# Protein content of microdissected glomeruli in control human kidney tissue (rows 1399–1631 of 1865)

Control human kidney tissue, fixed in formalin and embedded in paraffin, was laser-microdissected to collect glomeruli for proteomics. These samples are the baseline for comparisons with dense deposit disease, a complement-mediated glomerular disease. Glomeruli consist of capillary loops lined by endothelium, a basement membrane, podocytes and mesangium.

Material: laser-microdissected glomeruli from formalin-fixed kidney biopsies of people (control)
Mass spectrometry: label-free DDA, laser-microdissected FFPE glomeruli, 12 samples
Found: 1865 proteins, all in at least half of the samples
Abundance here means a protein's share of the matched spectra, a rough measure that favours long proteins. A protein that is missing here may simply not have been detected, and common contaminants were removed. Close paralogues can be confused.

DUSP23, Dual specificity protein phosphatase 23 [Q9BVJ7]  86 ppm, seen in 10 of 12
NECTIN2, Nectin-2 [Q92692]  86 ppm, seen in 9 of 12
SLC44A1, Choline transporter-like protein 1 [Q8WWI5]  86 ppm, seen in 11 of 12
PURB, Transcriptional regulator protein Pur-beta [Q96QR8]  86 ppm, seen in 11 of 12
GNAI1, Guanine nucleotide-binding protein G(i) subunit alpha-1 [P63096]  86 ppm, seen in 9 of 12
SEC61A1/SEC61A2, Protein transport protein Sec61 subunit alpha isoform 1 [P61619]  86 ppm, seen in 11 of 12
PSMB9, Proteasome subunit beta type-9 [P28065]  85 ppm
YAP1, Transcriptional coactivator YAP1 [P46937]  85 ppm, seen in 11 of 12
PSMD12, 26S proteasome non-ATPase regulatory subunit 12 [O00232]  85 ppm, seen in 11 of 12
MAP2, Microtubule-associated protein 2 [P11137]  85 ppm, seen in 10 of 12
RFTN1/RFTN2, Raftlin [Q14699]  85 ppm, seen in 11 of 12
HIP1, Huntingtin-interacting protein 1 [O00291]  85 ppm, seen in 11 of 12
ADAM10, Disintegrin and metalloproteinase domain-containing protein 10 [O14672]  85 ppm, seen in 10 of 12
PTK2/PTK2B, Focal adhesion kinase 1 [Q05397]  85 ppm, seen in 10 of 12
RPL36A/RPL36AL, Large ribosomal subunit protein eL42 [P83881]  85 ppm
TRA2B, Transformer-2 protein homolog beta [P62995]  85 ppm, seen in 11 of 12
GSTA2/GSTA3/GSTA5, Glutathione S-transferase A2 [P09210]  84 ppm
NRGN, Neurogranin [Q92686]  84 ppm, seen in 10 of 12
TAX1BP3, Tax1-binding protein 3 [O14907]  84 ppm
NAXD, ATP-dependent (S)-NAD(P)H-hydrate dehydratase [Q8IW45]  84 ppm, seen in 10 of 12
CDC42BPB, Serine/threonine-protein kinase MRCK beta [Q9Y5S2]  84 ppm, seen in 9 of 12
CDH5, Cadherin-5 [P33151]  84 ppm
RPL35, Large ribosomal subunit protein uL29 [P42766]  84 ppm
RRAS2, Ras-related protein R-Ras2 [P62070]  84 ppm, seen in 11 of 12
ANO6, Anoctamin-6 [Q4KMQ2]  84 ppm
EIF6, Eukaryotic translation initiation factor 6 [P56537]  84 ppm
ERAP1, Endoplasmic reticulum aminopeptidase 1 [Q9NZ08]  84 ppm
PLD3, 5'-3' exonuclease PLD3 [Q8IV08]  84 ppm, seen in 9 of 12
AP2S1, AP-2 complex subunit sigma [P53680]  84 ppm
TSTD1, Thiosulfate:glutathione sulfurtransferase [Q8NFU3]  83 ppm, seen in 10 of 12
MAOA, Amine oxidase [flavin-containing] A [P21397]  83 ppm, seen in 11 of 12
CPSF6, Cleavage and polyadenylation specificity factor subunit 6 [Q16630]  83 ppm, seen in 11 of 12
ECHDC1, Ethylmalonyl-CoA decarboxylase [Q9NTX5]  83 ppm, seen in 9 of 12
TOMM70, Mitochondrial import receptor subunit TOM70 [O94826]  83 ppm
PITPNB, Phosphatidylinositol transfer protein beta isoform [P48739]  82 ppm, seen in 10 of 12
ATP6V1F, V-type proton ATPase subunit F [Q16864]  82 ppm, seen in 10 of 12
DCTN3, Dynactin subunit 3 [O75935]  82 ppm, seen in 10 of 12
EIF3M, Eukaryotic translation initiation factor 3 subunit M [Q7L2H7]  82 ppm, seen in 11 of 12
RHOG, Rho-related GTP-binding protein RhoG [P84095]  82 ppm, seen in 9 of 12
PSMD8, 26S proteasome non-ATPase regulatory subunit 8 [P48556]  82 ppm, seen in 9 of 12
TMED9, Transmembrane emp24 domain-containing protein 9 [Q9BVK6]  81 ppm, seen in 11 of 12
AFAP1L2, Actin filament-associated protein 1-like 2 [Q8N4X5]  81 ppm, seen in 10 of 12
GOLPH3L/GOLPH3, Golgi phosphoprotein 3-like [Q9H4A5]  81 ppm, seen in 10 of 12
LYPLA2, Acyl-protein thioesterase 2 [O95372]  81 ppm
IARS2, Isoleucine--tRNA ligase, mitochondrial [Q9NSE4]  81 ppm, seen in 10 of 12
UPF1, Regulator of nonsense transcripts 1 [Q92900]  81 ppm, seen in 10 of 12
CD99, CD99 antigen [P14209]  81 ppm
CORO1A, Coronin-1A [P31146]  81 ppm, seen in 8 of 12
TSPAN9, Tetraspanin-9 [O75954]  80 ppm
NIPSNAP2, Protein NipSnap homolog 2 [O75323]  80 ppm, seen in 11 of 12
ATP6V1H, V-type proton ATPase subunit H [Q9UI12]  80 ppm, seen in 11 of 12
SH3GLB2, Endophilin-B2 [Q9NR46]  80 ppm, seen in 9 of 12
GM2A, Ganglioside GM2 activator [P17900]  80 ppm, seen in 10 of 12
FNTA, Protein farnesyltransferase/geranylgeranyltransferase type-1 subunit alpha [P49354]  79 ppm
RASSF8, Ras association domain-containing protein 8 [Q8NHQ8]  79 ppm, seen in 9 of 12
BBOX1, Gamma-butyrobetaine dioxygenase [O75936]  79 ppm, seen in 8 of 12
CD109, CD109 antigen [Q6YHK3]  79 ppm, seen in 7 of 12
HARS1, Histidine--tRNA ligase, cytoplasmic [P12081]  79 ppm, seen in 9 of 12
ISG15, Ubiquitin-like protein ISG15 [P05161]  79 ppm, seen in 11 of 12
HMGCL/HMGCLL1, Hydroxymethylglutaryl-CoA lyase, mitochondrial [P35914]  79 ppm, seen in 11 of 12
IGKV3D-11/IGKV3-11, Immunoglobulin kappa variable 3D-11 [A0A0A0MRZ8]  78 ppm, seen in 11 of 12
TSN, Translin [Q15631]  78 ppm
C1QC, Complement C1q subcomponent subunit C [P02747]  78 ppm, seen in 7 of 12
NIPSNAP3B/NIPSNAP3A, Protein NipSnap homolog 3B [Q9BS92]  78 ppm, seen in 10 of 12
SUMO3/SUMO2/SUMO4, Small ubiquitin-related modifier 3 [P55854]  78 ppm
FAM98B/FAM98A, Protein FAM98B [Q52LJ0]  78 ppm, seen in 10 of 12
FMN2, Formin-2 [Q9NZ56]  78 ppm, seen in 10 of 12
CFHR2, Complement factor H-related protein 2 [P36980]  77 ppm, seen in 8 of 12
SF3A1, Splicing factor 3A subunit 1 [Q15459]  77 ppm, seen in 10 of 12
DDX19A/DDX19B, ATP-dependent RNA helicase DDX19A [Q9NUU7]  77 ppm, seen in 10 of 12
ACADSB, Short/branched chain specific acyl-CoA dehydrogenase, mitochondrial [P45954]  77 ppm, seen in 7 of 12
ME1, NADP-dependent malic enzyme [P48163]  77 ppm, seen in 10 of 12
BRK1, Protein BRICK1 [Q8WUW1]  77 ppm, seen in 10 of 12
LSM3, U6 snRNA-associated Sm-like protein LSm3 [P62310]  77 ppm, seen in 10 of 12
UBE2M, NEDD8-conjugating enzyme Ubc12 [P61081]  77 ppm, seen in 10 of 12
NSF, Vesicle-fusing ATPase [P46459]  76 ppm, seen in 10 of 12
CNP, 2',3'-cyclic-nucleotide 3'-phosphodiesterase [P09543]  76 ppm, seen in 11 of 12
PIN1P1/PIN1, Putative PIN1-like protein [O15428]  76 ppm, seen in 11 of 12
POR, NADPH--cytochrome P450 reductase [P16435]  76 ppm, seen in 10 of 12
COX6B1, Cytochrome c oxidase subunit 6B1 [P14854]  76 ppm, seen in 10 of 12
PABPN1, Polyadenylate-binding protein 2 [Q86U42]  76 ppm
LCP1, Plastin-2 [P13796]  76 ppm, seen in 10 of 12
LRPPRC, Leucine-rich PPR motif-containing protein, mitochondrial [P42704]  76 ppm, seen in 8 of 12
LGALS8, Galectin-8 [O00214]  76 ppm, seen in 9 of 12
PSMF1, Proteasome inhibitor PI31 subunit [Q92530]  76 ppm, seen in 10 of 12
DEK, Protein DEK [P35659]  76 ppm, seen in 9 of 12
PSMD14, 26S proteasome non-ATPase regulatory subunit 14 [O00487]  76 ppm, seen in 10 of 12
LAMTOR5, Ragulator complex protein LAMTOR5 [O43504]  75 ppm, seen in 10 of 12
SIRPB1/SIRPA/SIRPG, Signal-regulatory protein beta-1 [O00241]  75 ppm, seen in 9 of 12
RPL32, Large ribosomal subunit protein eL32 [P62910]  75 ppm, seen in 8 of 12
TMEM245, Transmembrane protein 245 [Q9H330]  75 ppm, seen in 10 of 12
SORT1, Sortilin [Q99523]  75 ppm, seen in 10 of 12
HLA-DPA1, HLA class II histocompatibility antigen, DP alpha 1 chain [P20036]  75 ppm, seen in 10 of 12
CASKIN2, Caskin-2 [Q8WXE0]  75 ppm, seen in 9 of 12
ZNF207, BUB3-interacting and GLEBS motif-containing protein ZNF207 [O43670]  75 ppm, seen in 10 of 12
GTF2I, General transcription factor II-I [P78347]  75 ppm, seen in 7 of 12
NDUFA12, NADH dehydrogenase [ubiquinone] 1 alpha subcomplex subunit 12 [Q9UI09]  74 ppm, seen in 9 of 12
CD74, HLA class II histocompatibility antigen gamma chain [P04233]  74 ppm, seen in 9 of 12
CASK, Peripheral plasma membrane protein CASK [O14936]  74 ppm, seen in 9 of 12
CLINT1, Clathrin interactor 1 [Q14677]  72 ppm, seen in 11 of 12
SPTBN2, Spectrin beta chain, non-erythrocytic 2 [O15020]  72 ppm
LGALS7, Galectin-7 [P47929]  72 ppm, seen in 7 of 12
MYL1/MYL3, Myosin light chain 1/3, skeletal muscle isoform [P05976]  72 ppm, seen in 11 of 12
CFD, Complement factor D [P00746]  72 ppm, seen in 7 of 12
YES1/LYN/HCK/…, Tyrosine-protein kinase Yes [P07947]  72 ppm, seen in 10 of 12
PLPBP, Pyridoxal phosphate homeostasis protein [O94903]  72 ppm, seen in 9 of 12
DTNB/DTNA, Dystrobrevin beta [O60941]  72 ppm, seen in 10 of 12
CDK6, Cyclin-dependent kinase 6 [Q00534]  71 ppm, seen in 9 of 12
ARL8A, ADP-ribosylation factor-like protein 8A [Q96BM9]  71 ppm, seen in 9 of 12
SYPL1, Synaptophysin-like protein 1 [Q16563]  71 ppm
ELMO1/ELMO2, Engulfment and cell motility protein 1 [Q92556]  71 ppm, seen in 9 of 12
IGKV2-28/IGKV2-40/IGKV2D-40/…, Immunoglobulin kappa variable 2-28 [A0A075B6P5]  71 ppm, seen in 11 of 12
EXOC2, Exocyst complex component 2 [Q96KP1]  71 ppm, seen in 10 of 12
VTA1, Vacuolar protein sorting-associated protein VTA1 homolog [Q9NP79]  71 ppm
UBR4, E3 ubiquitin-protein ligase UBR4 [Q5T4S7]  71 ppm, seen in 10 of 12
NIPSNAP1, Protein NipSnap homolog 1 [Q9BPW8]  71 ppm, seen in 11 of 12
MSI2, RNA-binding protein Musashi homolog 2 [Q96DH6]  71 ppm
NUCKS1, Nuclear ubiquitous casein and cyclin-dependent kinase substrate 1 [Q9H1E3]  71 ppm
TAP2, Antigen peptide transporter 2 [Q03519]  70 ppm, seen in 9 of 12
RAB6D/RAB6C, Ras-related protein Rab-6D [Q53S08]  70 ppm, seen in 10 of 12
NAP1L1, Nucleosome assembly protein 1-like 1 [P55209]  70 ppm
ATP5PF, ATP synthase peripheral stalk subunit F6, mitochondrial [P18859]  70 ppm, seen in 11 of 12
ERP29, Endoplasmic reticulum resident protein 29 [P30040]  70 ppm, seen in 8 of 12
STRAP, Serine-threonine kinase receptor-associated protein [Q9Y3F4]  70 ppm, seen in 8 of 12
RAB8A, Ras-related protein Rab-8A [P61006]  70 ppm, seen in 10 of 12
MRC2, C-type mannose receptor 2 [Q9UBG0]  70 ppm, seen in 10 of 12
PDCD10, Programmed cell death protein 10 [Q9BUL8]  69 ppm, seen in 10 of 12
NHLRC2, NHL repeat-containing protein 2 [Q8NBF2]  69 ppm, seen in 9 of 12
DIABLO, Diablo IAP-binding mitochondrial protein [Q9NR28]  69 ppm, seen in 11 of 12
FTO, Alpha-ketoglutarate-dependent dioxygenase FTO [Q9C0B1]  69 ppm, seen in 10 of 12
CSE1L, Exportin-2 [P55060]  69 ppm, seen in 9 of 12
WDFY1, WD repeat and FYVE domain-containing protein 1 [Q8IWB7]  69 ppm, seen in 9 of 12
SNRPA1, U2 small nuclear ribonucleoprotein A' [P09661]  69 ppm, seen in 10 of 12
SHANK3, SH3 and multiple ankyrin repeat domains protein 3 [Q9BYB0]  69 ppm, seen in 9 of 12
GNL1, Guanine nucleotide-binding protein-like 1 [P36915]  69 ppm, seen in 11 of 12
EPS15L1, Epidermal growth factor receptor substrate 15-like 1 [Q9UBC2]  69 ppm, seen in 9 of 12
FAM162A, Protein FAM162A [Q96A26]  69 ppm, seen in 10 of 12
SACM1L, Phosphatidylinositol-3-phosphatase SAC1 [Q9NTJ5]  68 ppm, seen in 10 of 12
MGLL, Monoglyceride lipase [Q99685]  68 ppm, seen in 8 of 12
ACSM2B, Acyl-coenzyme A synthetase ACSM2B, mitochondrial [Q68CK6]  68 ppm, seen in 9 of 12
THY1, Thy-1 membrane glycoprotein [P04216]  67 ppm, seen in 9 of 12
SFN, 14-3-3 protein sigma [P31947]  67 ppm
IGKV3-7/IGKV3D-7/IGKV3-15, Probable non-functional immunoglobulin kappa variable 3-7 [A0A075B6H7]  67 ppm
ALDH16A1, Aldehyde dehydrogenase family 16 member A1 [Q8IZ83]  66 ppm, seen in 8 of 12
MFAP2, Microfibrillar-associated protein 2 [P55001]  66 ppm
UFM1, Ubiquitin-fold modifier 1 [P61960]  66 ppm
TMEM205, Transmembrane protein 205 [Q6UW68]  66 ppm
SKP1, S-phase kinase-associated protein 1 [P63208]  66 ppm
THEM6, Protein THEM6 [Q8WUY1]  66 ppm
SCRN1, Secernin-1 [Q12765]  65 ppm, seen in 8 of 12
SEPTIN5, Septin-5 [Q99719]  65 ppm, seen in 8 of 12
PACSIN2, Protein kinase C and casein kinase substrate in neurons protein 2 [Q9UNF0]  65 ppm, seen in 11 of 12
HDAC3/HDAC1/HDAC2, Histone deacetylase 3 [O15379]  65 ppm
CTSG, Cathepsin G [P08311]  65 ppm, seen in 7 of 12
PSMB6, Proteasome subunit beta type-6 [P28072]  65 ppm, seen in 11 of 12
G3BP2, Ras GTPase-activating protein-binding protein 2 [Q9UN86]  64 ppm, seen in 11 of 12
C1orf198, Uncharacterized protein C1orf198 [Q9H425]  64 ppm, seen in 10 of 12
PKP1, Plakophilin-1 [Q13835]  64 ppm, seen in 9 of 12
CPPED1, Serine/threonine-protein phosphatase CPPED1 [Q9BRF8]  64 ppm, seen in 10 of 12
UROD, Uroporphyrinogen decarboxylase [P06132]  64 ppm, seen in 10 of 12
MAVS, Mitochondrial antiviral-signaling protein [Q7Z434]  63 ppm, seen in 10 of 12
PRAF2, PRA1 family protein 2 [O60831]  63 ppm, seen in 10 of 12
CDKN1C, Cyclin-dependent kinase inhibitor 1C [P49918]  63 ppm, seen in 9 of 12
SNAP23, Synaptosomal-associated protein 23 [O00161]  63 ppm, seen in 9 of 12
SNX27, Sorting nexin-27 [Q96L92]  63 ppm, seen in 10 of 12
TARS1, Threonine--tRNA ligase 1, cytoplasmic [P26639]  63 ppm, seen in 9 of 12
EIF2S2, Eukaryotic translation initiation factor 2 subunit 2 [P20042]  63 ppm, seen in 9 of 12
ANP32E, Acidic leucine-rich nuclear phosphoprotein 32 family member E [Q9BTT0]  63 ppm, seen in 9 of 12
PTPN23, Tyrosine-protein phosphatase non-receptor type 23 [Q9H3S7]  63 ppm, seen in 9 of 12
EEF1E1, Eukaryotic translation elongation factor 1 epsilon-1 [O43324]  63 ppm, seen in 11 of 12
HACD3, Very-long-chain (3R)-3-hydroxyacyl-CoA dehydratase 3 [Q9P035]  62 ppm, seen in 7 of 12
AP1M1, AP-1 complex subunit mu-1 [Q9BXS5]  62 ppm, seen in 8 of 12
FLT1, Vascular endothelial growth factor receptor 1 [P17948]  62 ppm, seen in 8 of 12
PRKRA, Interferon-inducible double-stranded RNA-dependent protein kinase activator A [O75569]  62 ppm, seen in 10 of 12
HBG1, Hemoglobin subunit gamma-1 [P69891]  61 ppm, seen in 7 of 12
ASL, Argininosuccinate lyase [P04424]  61 ppm, seen in 8 of 12
GFUS, GDP-L-fucose synthase [Q13630]  61 ppm, seen in 9 of 12
CHMP4C/CHMP4B, Charged multivesicular body protein 4c [Q96CF2]  61 ppm, seen in 9 of 12
ABHD10, Palmitoyl-protein thioesterase ABHD10, mitochondrial [Q9NUJ1]  61 ppm, seen in 9 of 12
UBQLN4/UBQLN1, Ubiquilin-4 [Q9NRR5]  61 ppm, seen in 9 of 12
CPNE2, Copine-2 [Q96FN4]  60 ppm, seen in 9 of 12
NAGK, N-acetyl-D-glucosamine kinase [Q9UJ70]  60 ppm, seen in 7 of 12
FMNL3/FMNL2, Formin-like protein 3 [Q8IVF7]  60 ppm
TRAPPC3, Trafficking protein particle complex subunit 3 [O43617]  60 ppm
IGLV3-12/IGLV3-9/IGLV3-21, Immunoglobulin lambda variable 3-12 [A0A075B6K2]  59 ppm, seen in 11 of 12
CBR3, Carbonyl reductase [NADPH] 3 [O75828]  59 ppm
PAPSS1, Bifunctional 3'-phosphoadenosine 5'-phosphosulfate synthase 1 [O43252]  59 ppm, seen in 11 of 12
SNTB1, Beta-1-syntrophin [Q13884]  59 ppm, seen in 11 of 12
HYDIN, Hydrocephalus-inducing protein homolog [Q4G0P3]  59 ppm, seen in 11 of 12
ACTBL2, Beta-actin-like protein 2 [Q562R1]  59 ppm, seen in 11 of 12
NDUFV2, NADH dehydrogenase [ubiquinone] flavoprotein 2, mitochondrial [P19404]  58 ppm, seen in 11 of 12
PRKAA1, 5'-AMP-activated protein kinase catalytic subunit alpha-1 [Q13131]  58 ppm
IAH1, Isoamyl acetate-hydrolyzing esterase 1 homolog [Q2TAA2]  58 ppm, seen in 8 of 12
SNAPIN, SNARE-associated protein Snapin [O95295]  58 ppm, seen in 10 of 12
PIPSL/PSMD4, Putative PIP5K1A and PSMD4-like protein [A2A3N6]  58 ppm, seen in 7 of 12
COL15A1, Collagen alpha-1(XV) chain [P39059]  58 ppm, seen in 8 of 12
MTPN, Myotrophin [P58546]  58 ppm, seen in 10 of 12
STX4, Syntaxin-4 [Q12846]  57 ppm
NDUFB10, NADH dehydrogenase [ubiquinone] 1 beta subcomplex subunit 10 [O96000]  57 ppm
COL3A1, Collagen alpha-1(III) chain [P02461]  57 ppm
EIF3K, Eukaryotic translation initiation factor 3 subunit K [Q9UBQ5]  57 ppm, seen in 11 of 12
H1-3, Histone H1.3 [P16402]  57 ppm, seen in 10 of 12
FAU, Ubiquitin-like FUBI-ribosomal protein eS30 fusion protein [P62861]  57 ppm
NDUFB11, NADH dehydrogenase [ubiquinone] 1 beta subcomplex subunit 11, mitochondrial [Q9NX14]  57 ppm, seen in 11 of 12
RPL29, Large ribosomal subunit protein eL29 [P47914]  57 ppm
NDUFB9, NADH dehydrogenase [ubiquinone] 1 beta subcomplex subunit 9 [Q9Y6M9]  57 ppm, seen in 10 of 12
CST3, Cystatin-C [P01034]  57 ppm, seen in 9 of 12
PIR, Pirin [O00625]  57 ppm, seen in 11 of 12
NDUFA4, Cytochrome c oxidase subunit NDUFA4 [O00483]  57 ppm, seen in 9 of 12
FASN, Fatty acid synthase [P49327]  57 ppm, seen in 10 of 12
LONP1, Lon protease homolog, mitochondrial [P36776]  57 ppm, seen in 8 of 12
AHSA1, Activator of 90 kDa heat shock protein ATPase homolog 1 [O95433]  57 ppm, seen in 11 of 12
SCAMP2, Secretory carrier-associated membrane protein 2 [O15127]  57 ppm, seen in 11 of 12
SAFB2/SAFB, Scaffold attachment factor B2 [Q14151]  57 ppm, seen in 9 of 12
CROCC, Rootletin [Q5TZA2]  57 ppm
MYL6B, Myosin light chain 6B [P14649]  57 ppm
DES, Desmin [P17661]  57 ppm
HAAO, 3-hydroxyanthranilate 3,4-dioxygenase [P46952]  56 ppm, seen in 7 of 12
IGHV3-74/IGHV3-66/IGHV3-53, Immunoglobulin heavy variable 3-74 [A0A0B4J1X5]  56 ppm, seen in 8 of 12
HTRA1, Serine protease HTRA1 [Q92743]  56 ppm, seen in 8 of 12
GMFG, Glia maturation factor gamma [O60234]  56 ppm, seen in 9 of 12
ATOX1, Copper transport protein ATOX1 [O00244]  56 ppm, seen in 9 of 12
ATP5ME, ATP synthase F(0) complex subunit e, mitochondrial [P56385]  56 ppm, seen in 11 of 12
HMGN2/HMGN3, Non-histone chromosomal protein HMG-17 [P05204]  56 ppm, seen in 10 of 12
AASS, Alpha-aminoadipic semialdehyde synthase, mitochondrial [Q9UDR5]  56 ppm, seen in 9 of 12
DAAM2, Disheveled-associated activator of morphogenesis 2 [Q86T65]  56 ppm, seen in 8 of 12
STT3B, Dolichyl-diphosphooligosaccharide--protein glycosyltransferase subunit STT3B [Q8TCJ2]  55 ppm, seen in 11 of 12
OPA1, Dynamin-like GTPase OPA1, mitochondrial [O60313]  55 ppm, seen in 10 of 12
DPP3, Dipeptidyl peptidase 3 [Q9NY33]  55 ppm, seen in 8 of 12
PGLYRP2, N-acetylmuramoyl-L-alanine amidase [Q96PD5]  55 ppm, seen in 7 of 12
PFDN1, Prefoldin subunit 1 [O60925]  55 ppm, seen in 10 of 12
CCDC22, Coiled-coil domain-containing protein 22 [O60826]  55 ppm, seen in 8 of 12
SSR1, Translocon-associated protein subunit alpha [P43307]  55 ppm, seen in 10 of 12